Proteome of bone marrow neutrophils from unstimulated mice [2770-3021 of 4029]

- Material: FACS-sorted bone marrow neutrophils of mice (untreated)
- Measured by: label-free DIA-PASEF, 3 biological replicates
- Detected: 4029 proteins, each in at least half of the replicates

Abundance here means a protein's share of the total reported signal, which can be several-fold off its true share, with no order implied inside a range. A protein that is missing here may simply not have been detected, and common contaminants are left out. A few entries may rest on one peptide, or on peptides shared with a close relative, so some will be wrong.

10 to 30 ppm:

- Acad8
- Acox1
- Acp2
- Ahctf1
- Akna
- Alg5
- Anks1a
- Ap3s1
- Aph1a
- Apoa2
- Arf3/Arf1
- Arfgef2
- Arih1
- Asap1
- Bckdk
- Borcs7
- Cars1
- Cd300a
- Cd37
- Cd55
- Cdc42bpb
- Cemip2
- Cep250
- Cers2
- Cert1
- Chmp2a
- Chuk
- Ciao1
- Cirbp
- Ckmt1
- Clptm1l
- Cnnm4
- Cnot9
- Col6a2
- Cops6
- Coq6
- Cox7c
- Crebbp
- Crot
- Csf3r
- Cstf3
- Ctdsp1
- Cul2
- Cul4a
- Cwc15
- Cyp20a1
- Dctn4
- Dglucy
- Diaph2
- Dnajc11
- Dnajc5
- Dnajc7
- Dpm3
- Dpp7
- Dus3l
- Ece1
- Efr3a
- Eif2b4
- Ergic1
- Exoc2
- Exosc7
- Faf1
- Fam136a
- Fam3c
- Fdxr
- Fhl1
- Fhl3
- Fkbp15
- Fnta
- Fth1
- Fuca2
- Gcsh
- Gdap2
- Gemin5
- Gigyf2
- Gltp
- Gmds
- Gmppa
- Gorasp2
- Gpr84
- Gramd1b
- Grhpr
- Gstt2
- Hdac2
- Helz2
- Hgsnat
- Hpf1
- Hsd17b7
- Hspbp1
- Huwe1
- Iars2
- Icam2
- Idi1
- Ifi204
- Igf2r
- Ighm
- IntS13
- Ints2
- Iqsec1
- Irf9
- Itga4
- Kdm2a
- Kdm3b
- Kif21b
- Kifc1
- Kng1
- Kpna2
- Lactb
- Lamc1
- Larp7
- Lemd3
- Lpcat4
- Lrpprc
- Lrrc57
- Lsm14a
- Mad1l1
- Map2k3
- Marf1
- Mcts1
- Med28
- Mia3
- Mindy1
- Mindy2
- Mob2
- Mtfr1l
- Mtmr6
- Myo1d
- Nacc1
- Nae1
- Nagk
- Nat2
- Ncor1
- Ndufb1
- Ndufb4
- Ndufb8
- Necap1
- Nedd9
- Nelfa
- Nfyc
- Nhlrc3
- Nit2
- Nkiras2
- Nnt
- Nsun2
- Nt5dc1
- Ntpcr
- Nudt7
- Nup37
- Nxf1
- Orai1
- Ovca2
- Oxr1
- Parg
- Pbp2
- Pcbd1
- Pccb
- Pcid2
- Pde12
- Pde6d
- Pdhx
- Pdia5
- Pf4
- Phf14
- Phkb
- Phpt1
- Pik3cb
- Pitrm1
- Pla2g7
- Plekhf1
- Plekhg3
- Poldip2
- Polr2h
- Polr2i
- Pon3
- Ppp1r8
- Ppwd1
- Prkdc
- Prps2
- Psmg2
- Ptpra
- Pura
- Ralyl
- Rbm27
- Rbx1
- Rcn1
- Reps1
- Riok3
- Rmdn1
- Rpe
- Rpl39
- Rprd2
- Rsad2
- Sap30
- Sbno1
- Scarb2
- Sec62
- Sel1l
- Serpina6
- Setd1a
- Sfxn3
- Sgpp1
- Sh2d3c
- Slc25a17
- Slc9a1
- Smpd4
- Snapin
- Snrpa
- Snx5
- Sp2
- Spag7
- Spag9
- Srek1
- Srp19
- Srpk2
- Ssh2
- Stx2
- Stx8
- Suds3
- Suz12
- Syf2
- Syne3
- Tacc1
- Tbl2
- Tbxas1
- Tfam
- Tfrc
- Thop1
- Thyn1
- Tjp2
- Tlr13
- Tmem120a
- Tnfsf13b
- Tnks1bp1
- Tprkb
- Tradd
- Trem1
- Trnt1
- Trrap
- Tut7
- Uba5
- Ube2q1
- Ube4a
- Upp1
- Vcam1
- Virma
- Vps33a
- Vps45
- Xrcc6
- Ypel5
- Zfand6
- Zg16
- Zzef1